Aedes aegypti 5580112 L-asparaginase

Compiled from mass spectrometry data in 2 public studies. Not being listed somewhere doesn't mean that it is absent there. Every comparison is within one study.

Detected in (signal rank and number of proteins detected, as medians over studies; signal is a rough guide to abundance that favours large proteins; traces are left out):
  Aag-2 cells (Aedes aegypti with Chikungunya virus): #600 of 1300 (1 study)
  Aag-2 cells: #690 of 1400 (1 study)
  testis (Aedes aegypti with Wolbachia pipientis): #1400 of 2400 (1 study)